== Rattus norvegicus Ap4b1, AP complex subunit beta ==

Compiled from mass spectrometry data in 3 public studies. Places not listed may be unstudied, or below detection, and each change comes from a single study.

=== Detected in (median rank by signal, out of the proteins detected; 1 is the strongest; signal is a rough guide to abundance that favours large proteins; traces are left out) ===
INS-1E cells | #4800 of 10000 (1 study)
frontal cortex | #4200 of 6700 (1 study)

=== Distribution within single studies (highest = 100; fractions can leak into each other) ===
fractions of INS-1E cells: cytoplasm 100, whole 49, nucleus 19, membranes 16

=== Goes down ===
membrane-enriched fraction of rat L6 myoblast cell line differentiated into myotubes | 7-day myotubes vs undifferentiated myoblasts | 1.7x (n=3)

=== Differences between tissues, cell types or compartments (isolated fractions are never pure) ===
Rattus norvegicus INS-1E cells | cytoplasm vs total lysate | 1.6x higher (n=3)
Rattus norvegicus INS-1E cells | membrane fraction vs total lysate | 3.5x lower (n=3)
Rattus norvegicus INS-1E cells | nucleus vs total lysate | 2.5x lower (n=3)